**ddx3 (RNA helicase) in Danio rerio [B0S6P6]**

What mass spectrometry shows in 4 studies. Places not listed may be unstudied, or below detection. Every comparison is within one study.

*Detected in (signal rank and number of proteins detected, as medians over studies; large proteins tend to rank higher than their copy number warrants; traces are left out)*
* embryo; #350 of 7700 (1 study)
* liver; #940 of 5200 (1 study)
* larval trunk; #1900 of 5700 (1 study)
* larva; #2700 of 6000 (1 study)